# TPI1 (Triosephosphate isomerase) in Candida albicans [Q9P940]

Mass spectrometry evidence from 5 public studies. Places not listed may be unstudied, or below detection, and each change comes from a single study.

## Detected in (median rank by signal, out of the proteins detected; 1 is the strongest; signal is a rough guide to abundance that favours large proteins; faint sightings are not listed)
* cultured cells | rank 82 of 3600 (3 studies, 49 to 97)
* bone marrow-derived macrophages (Mus musculus with Candida albicans) | rank 180 of 9300 (1 study)

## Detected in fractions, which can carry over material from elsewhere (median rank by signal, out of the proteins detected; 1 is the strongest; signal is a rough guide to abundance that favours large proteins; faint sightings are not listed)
* biofilm, extracellular vesicles | rank 51 of 400 (1 study)

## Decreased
* Candida albicans SC5314 cells | Spider medium vs YNB minimal medium | 1.8x (n=4)